Escherichia coli yniB Uncharacterized protein YniB

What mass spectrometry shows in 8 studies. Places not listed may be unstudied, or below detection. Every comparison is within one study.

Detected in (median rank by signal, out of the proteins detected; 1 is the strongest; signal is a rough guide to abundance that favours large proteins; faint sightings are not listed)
- cultured cells | rank 1600 of 2400 (3 studies, 1500 to 1600)
- cultured cells (Escherichia coli with Escherichia virus T7) | rank 1700 of 2700 (1 study)
- biofilm | rank 1700 of 2500 (1 study)

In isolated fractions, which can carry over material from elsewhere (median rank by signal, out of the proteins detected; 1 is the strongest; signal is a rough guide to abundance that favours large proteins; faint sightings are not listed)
- cultured cells, membrane vesicles, gradient fraction 5 | rank 520 of 2000 (1 study)
- cultured cells, membrane vesicles, gradient fraction 4 | rank 550 of 2000 (1 study)
- cultured cells, membrane vesicles, gradient fraction 6 | rank 550 of 2000 (1 study)
- cultured cells, membrane vesicles, gradient fraction 7 | rank 580 of 2000 (1 study)

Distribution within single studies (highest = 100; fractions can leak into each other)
- fractions of cultured cells: membrane vesicles, gradient fraction 4 100, membrane vesicles, gradient fraction 5 99, membrane vesicles, gradient fraction 6 88, membrane vesicles, gradient fraction 7 81, down to membrane vesicles, gradient fraction 2 56

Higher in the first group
- sdsR deletion vs wild type [Escherichia coli K-12 MG1655 cells grown in Gutnick minimal medium and nitrogen-starved for 24 h]: 1.4-fold (n=3)

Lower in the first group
- fur ryhB double deletion vs wild type, anaerobic growth [uropathogenic Escherichia coli CFT073 cells grown in MOPS glucose minimal medium]: 1.5-fold (n=3)
- 45 min outgrowth vs stationary phase (0 min) [Escherichia coli K-12 cells growing in LB]: quantified only in 0 min (n=2)
- 90 min outgrowth vs stationary phase (0 min) [Escherichia coli K-12 cells growing in LB]: 3.4-fold (n=2)